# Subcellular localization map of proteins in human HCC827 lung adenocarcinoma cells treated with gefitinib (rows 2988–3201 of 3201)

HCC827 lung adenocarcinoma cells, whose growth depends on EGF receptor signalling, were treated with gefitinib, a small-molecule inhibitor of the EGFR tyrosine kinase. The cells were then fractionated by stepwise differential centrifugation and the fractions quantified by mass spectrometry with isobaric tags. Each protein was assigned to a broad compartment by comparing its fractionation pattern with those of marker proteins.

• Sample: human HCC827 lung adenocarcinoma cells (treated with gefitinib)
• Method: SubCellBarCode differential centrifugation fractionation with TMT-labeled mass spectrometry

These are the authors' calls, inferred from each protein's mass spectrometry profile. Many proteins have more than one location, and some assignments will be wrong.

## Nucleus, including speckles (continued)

| gene | protein name | note |
| --- | --- | --- |
| SF3B4 | Splicing factor 3B subunit 4 |  |
| SIPA1L1 | Signal-induced proliferation-associated 1-like protein 1 | annotated in UniProt as cytoplasm and cytoskeleton |
| SLU7 | Pre-mRNA-splicing factor SLU7 |  |
| SMARCA2 | SWI/SNF-related matrix-associated actin-dependent regulator of chromatin subfamily A member 2 |  |
| SMARCA4 | SWI/SNF-related matrix-associated actin-dependent regulator of chromatin subfamily A member 4 |  |
| SMARCC2 | SWI/SNF complex subunit SMARCC2 |  |
| SMARCD1 | SWI/SNF-related matrix-associated actin-dependent regulator of chromatin subfamily D member 1 |  |
| SMARCD2 | SWI/SNF-related matrix-associated actin-dependent regulator of chromatin subfamily D member 2 |  |
| SMARCD3 | SWI/SNF-related matrix-associated actin-dependent regulator of chromatin subfamily D member 3 |  |
| SMC1A | Structural maintenance of chromosomes protein 1A |  |
| SMC1B | Structural maintenance of chromosomes protein 1B |  |
| SMC3 | Structural maintenance of chromosomes protein 3 |  |
| SMC5 | Structural maintenance of chromosomes protein 5 |  |
| SMC6 | Structural maintenance of chromosomes protein 6 |  |
| SMPD4 | Sphingomyelin phosphodiesterase 4 |  |
| SNIP1 | Smad nuclear-interacting protein 1 |  |
| SNRPA1 | U2 small nuclear ribonucleoprotein A' |  |
| SNRPB2 | U2 small nuclear ribonucleoprotein B'' |  |
| SNW1 | SNW domain-containing protein 1 |  |
| SPIN4 | Spindlin-4 |  |
| SRCAP | Helicase SRCAP |  |
| SS18L1 | Calcium-responsive transactivator |  |
| STAG1 | Cohesin subunit SA-1 |  |
| STAG2 | Cohesin subunit SA-2 |  |
| SUZ12 | Polycomb protein SUZ12 |  |
| SVIL | Supervillin | annotated in UniProt as cell membrane and cytoplasm |
| SYF2 | Pre-mRNA-splicing factor SYF2 |  |
| SYMPK | Symplekin |  |
| TAF15 | TATA-binding protein-associated factor 2N |  |
| TARDBP | TAR DNA-binding protein 43 |  |
| TBX2 | T-box transcription factor TBX2 |  |
| TCF20 | Transcription factor 20 |  |
| TEAD1 | Transcriptional enhancer factor TEF-1 |  |
| TEAD3 | Transcriptional enhancer factor TEF-5 |  |
| TFAP4 | Transcription factor AP-4 |  |
| TFIP11 | Tuftelin-interacting protein 11 |  |
| TIGD2 | Tigger transposable element-derived protein 2 |  |
| TINF2 | TERF1-interacting nuclear factor 2 |  |
| TPX2 | Targeting protein for Xklp2 |  |
| TRAIP | E3 ubiquitin-protein ligase TRAIP |  |
| TRIM27 | Zinc finger protein RFP |  |
| TTC14 | Tetratricopeptide repeat protein 14 |  |
| U2SURP | U2 snRNP-associated SURP motif-containing protein |  |
| UBTF | Nucleolar transcription factor 1 |  |
| USF1 | Upstream stimulatory factor 1 |  |
| USF2 | Upstream stimulatory factor 2 |  |
| VPS72 | Vacuolar protein sorting-associated protein 72 homolog |  |
| WIZ | Protein Wiz |  |
| WTAP | Pre-mRNA-splicing regulator WTAP |  |
| XAB2 | Pre-mRNA-splicing factor SYF1 |  |
| XRN2 | 5'-3' exoribonuclease 2 |  |
| YLPM1 | YLP motif-containing protein 1 |  |
| ZBED4 | Zinc finger BED domain-containing protein 4 |  |
| ZBTB2 | Zinc finger and BTB domain-containing protein 2 |  |
| ZBTB33 | Transcriptional regulator Kaiso |  |
| ZBTB39 | Zinc finger and BTB domain-containing protein 39 |  |
| ZBTB40 | Zinc finger and BTB domain-containing protein 40 |  |
| ZBTB44 | Zinc finger and BTB domain-containing protein 44 |  |
| ZC3H13 | Zinc finger CCCH domain-containing protein 13 |  |
| ZC3H18 | Zinc finger CCCH domain-containing protein 18 |  |
| ZFHX3 | Zinc finger homeobox protein 3 |  |
| ZFHX4 | Zinc finger homeobox protein 4 |  |
| ZMYND8 | MYND-type zinc finger-containing chromatin reader ZMYND8 |  |
| ZNF106 | Zinc finger protein 106 |  |
| ZNF362 | Zinc finger protein 362 |  |
| ZNF444 | Zinc finger protein 444 |  |
| ZNF532 | Zinc finger protein 532 |  |
| ZNF581 | Zinc finger protein 581 |  |
| ZNF638 | Zinc finger protein 638 |  |
| ZNF639 | Zinc finger protein 639 |  |
| ZNF644 | Zinc finger protein 644 |  |
| ZNF691 | Zinc finger protein 691 |  |
| ZNHIT1 | Zinc finger HIT domain-containing protein 1 |  |

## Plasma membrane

| gene | name | note |
| --- | --- | --- |
| ABCC1 | Multidrug resistance-associated protein 1 |  |
| ABCC4 | ATP-binding cassette sub-family C member 4 |  |
| ABCC5 | ATP-binding cassette sub-family C member 5 |  |
| ACVR2A | Activin receptor type-2A |  |
| ADAM10 | Disintegrin and metalloproteinase domain-containing protein 10 |  |
| ADAM17 | Disintegrin and metalloproteinase domain-containing protein 17 |  |
| ADCY9 | Adenylate cyclase type 9 |  |
| AKAP5 | A-kinase anchor protein 5 |  |
| ALCAM | CD166 antigen |  |
| ALG14 | UDP-N-acetylglucosamine transferase subunit ALG14 | annotated in UniProt as endoplasmic reticulum |
| ARVCF | Splicing regulator ARVCF |  |
| ATP1A1 | Sodium/potassium-transporting ATPase subunit alpha-1 |  |
| ATP1A3 | Sodium/potassium-transporting ATPase subunit alpha-3 |  |
| ATP1B1 | Sodium/potassium-transporting ATPase subunit beta-1 |  |
| ATP1B3 | Sodium/potassium-transporting ATPase subunit beta-3 |  |
| ATP2B1 | Plasma membrane calcium-transporting ATPase 1 |  |
| ATP2B4 | Plasma membrane calcium-transporting ATPase 4 |  |
| BCAM | Basal cell adhesion molecule |  |
| BSG | Basigin |  |
| C1orf159 | Uncharacterized protein C1orf159 |  |
| CADM4 | Cell adhesion molecule 4 |  |
| CAPN5 | Calpain-5 |  |
| CASK | Peripheral plasma membrane protein CASK |  |
| CAV1 | Caveolin-1 |  |
| CD276 | CD276 antigen |  |
| CD44 | CD44 antigen |  |
| CD46 | Membrane cofactor protein | annotated in UniProt as cytoplasmic vesicle and secretory vesicle |
| CD9 | CD9 antigen |  |
| CD99L2 | CD99 antigen-like protein 2 |  |
| CDH1 | Cadherin-1 |  |
| CERS6 | Ceramide synthase 6 | annotated in UniProt as endoplasmic reticulum |
| CLDND1 | Claudin domain-containing protein 1 |  |
| CMTM4 | CKLF-like MARVEL transmembrane domain-containing protein 4 |  |
| CMTM6 | CKLF-like MARVEL transmembrane domain-containing protein 6 |  |
| CNNM2 | Metal transporter CNNM2 |  |
| CNNM4 | Metal transporter CNNM4 |  |
| CTDNEP1 | CTD nuclear envelope phosphatase 1 | annotated in UniProt as endoplasmic reticulum and nucleus |
| CTNNA1 | Catenin alpha-1 |  |
| CTNNA2 | Catenin alpha-2 |  |
| CTNNB1 | Catenin beta-1 |  |
| CXADR | Coxsackievirus and adenovirus receptor |  |
| CYB5B | Cytochrome b5 type B | annotated in UniProt as mitochondrion |
| DAAM1 | Disheveled-associated activator of morphogenesis 1 | annotated in UniProt as cytoplasm and cytoskeleton |
| DCAKD | Dephospho-CoA kinase domain-containing protein |  |
| DSG2 | Desmoglein-2 |  |
| EEPD1 | Endonuclease/exonuclease/phosphatase family domain-containing protein 1 |  |
| EFR3A | Protein EFR3 homolog A |  |
| EMB | Embigin |  |
| EMD | Emerin | annotated in UniProt as nucleus |
| EPB41L5 | Band 4.1-like protein 5 |  |
| EPHA2 | Ephrin type-A receptor 2 |  |
| EPHB2 | Ephrin type-B receptor 2 |  |
| EPHB4 | Ephrin type-B receptor 4 |  |
| F11R | Junctional adhesion molecule A |  |
| FARP1 | FERM, ARHGEF and pleckstrin domain-containing protein 1 |  |
| FAS | Tumor necrosis factor receptor superfamily member 6 |  |
| FLVCR1 | Choline/ethanolamine transporter FLVCR1 |  |
| FZD6 | Frizzled-6 |  |
| GNA13 | Guanine nucleotide-binding protein subunit alpha-13 |  |
| GNAI1 | Guanine nucleotide-binding protein G(i) subunit alpha-1 |  |
| GNAI2 | Guanine nucleotide-binding protein G(i) subunit alpha-2 |  |
| GNAI3 | Guanine nucleotide-binding protein G(i) subunit alpha-3 |  |
| GNAS | Guanine nucleotide-binding protein G(s) subunit alpha isoforms short |  |
| GNB1 | Guanine nucleotide-binding protein G(I)/G(S)/G(T) subunit beta-1 |  |
| GNG12 | Guanine nucleotide-binding protein G(I)/G(S)/G(O) subunit gamma-12 |  |
| GNG7 | Guanine nucleotide-binding protein G(I)/G(S)/G(O) subunit gamma-7 |  |
| GOLGA7 | Golgin subfamily A member 7 | annotated in UniProt as Golgi |
| IGF1R | Insulin-like growth factor 1 receptor |  |
| INSR | Insulin receptor |  |
| ITGA1 | Integrin alpha-1 |  |
| ITGA2 | Integrin alpha-2 |  |
| ITGA5 | Integrin alpha-5 |  |
| ITGB1 | Integrin beta-1 |  |
| ITGB6 | Integrin beta-6 |  |
| JUP | Junction plakoglobin |  |
| KIDINS220 | Kinase D-interacting substrate of 220 kDa |  |
| KLRG2 | Killer cell lectin-like receptor subfamily G member 2 |  |
| LBR | Delta(14)-sterol reductase LBR | annotated in UniProt as nucleus and endoplasmic reticulum |
| LIN7C | Protein lin-7 homolog C |  |
| LRRC8A | Volume-regulated anion channel subunit LRRC8A |  |
| LRRC8B | Volume-regulated anion channel subunit LRRC8B |  |
| LRRC8C | Volume-regulated anion channel subunit LRRC8C |  |
| LRRC8E | Volume-regulated anion channel subunit LRRC8E |  |
| MCAM | Cell surface glycoprotein MUC18 |  |
| MERTK | Tyrosine-protein kinase Mer |  |
| MFSD10 | Major facilitator superfamily domain-containing protein 10 |  |
| MPZL1 | Myelin protein zero-like protein 1 |  |
| MRPL36 | Large ribosomal subunit protein bL36m | annotated in UniProt as mitochondrion |
| MRPL9 | Large ribosomal subunit protein bL9m | annotated in UniProt as mitochondrion |
| NCAM2 | Neural cell adhesion molecule 2 |  |
| NDC1 | Nucleoporin NDC1 | annotated in UniProt as nucleus and nuclear pore complex |
| NPTN | Neuroplastin |  |
| OCLN | Occludin |  |
| ORAI2 | Protein orai-2 |  |
| PALM | Paralemmin-1 |  |
| PANX1 | Pannexin-1 |  |
| PIEZO1 | Piezo-type mechanosensitive ion channel component 1 |  |
| PLD2 | Phospholipase D2 |  |
| PLXNB2 | Plexin-B2 |  |
| PTGFRN | Prostaglandin F2 receptor negative regulator | annotated in UniProt as endoplasmic reticulum and Golgi |
| PTK7 | Inactive tyrosine-protein kinase 7 |  |
| PTPRA | Receptor-type tyrosine-protein phosphatase alpha |  |
| PTPRG | Receptor-type tyrosine-protein phosphatase gamma |  |
| PUSL1 | tRNA pseudouridine synthase-like 1 |  |
| RAP2C | Ras-related protein Rap-2c | annotated in UniProt as cytoplasm and recycling endosome membrane |
| RELL1 | RELT-like protein 1 |  |
| RHBDF2 | Inactive rhomboid protein 2 |  |
| RHOF | Rho-related GTP-binding protein RhoF |  |
| RTN1 | Reticulon-1 | annotated in UniProt as endoplasmic reticulum and Golgi |
| SEMA4D | Semaphorin-4D |  |
| SERPINE2 | Glia-derived nexin |  |
| SH3BP4 | SH3 domain-binding protein 4 |  |
| SLC12A2 | Solute carrier family 12 member 2 |  |
| SLC12A7 | Solute carrier family 12 member 7 |  |
| SLC16A1 | Monocarboxylate transporter 1 |  |
| SLC16A3 | Monocarboxylate transporter 4 |  |
| SLC19A1 | Reduced folate transporter |  |
| SLC1A4 | Neutral amino acid transporter A |  |
| SLC1A5 | Neutral amino acid transporter B(0) |  |
| SLC26A2 | Sulfate transporter |  |
| SLC29A1 | Equilibrative nucleoside transporter 1 |  |
| SLC30A1 | Proton-coupled zinc antiporter SLC30A1 |  |
| SLC39A10 | Zinc transporter ZIP10 |  |
| SLC39A6 | Zinc transporter ZIP6 |  |
| SLC3A2 | Amino acid transporter heavy chain SLC3A2 |  |
| SLC43A1 | Large neutral amino acids transporter small subunit 3 |  |
| SLC44A2 | Choline transporter-like protein 2 |  |
| SLC4A7 | Sodium bicarbonate cotransporter 3 |  |
| SLC6A9 | Sodium- and chloride-dependent glycine transporter 1 |  |
| SLC7A11 | Cystine/glutamate transporter |  |
| SLC7A5 | Large neutral amino acids transporter small subunit 1 |  |
| STX4 | Syntaxin-4 |  |
| STXBP3 | Syntaxin-binding protein 3 |  |
| TEFM | Transcription elongation factor, mitochondrial | annotated in UniProt as mitochondrion |
| TMEM214 | Transmembrane protein 214 | annotated in UniProt as endoplasmic reticulum |
| TMX4 | Thioredoxin-related transmembrane protein 4 | annotated in UniProt as nucleus and endoplasmic reticulum |
| TNFRSF10B | Tumor necrosis factor receptor superfamily member 10B |  |
| TRPM7 | Transient receptor potential cation channel subfamily M member 7 |  |
| VRK2 | Serine/threonine-protein kinase VRK2 | annotated in UniProt as cytoplasm and endoplasmic reticulum |
| XPR1 | Solute carrier family 53 member 1 |  |
| ZDHHC5 | Palmitoyltransferase ZDHHC5 |  |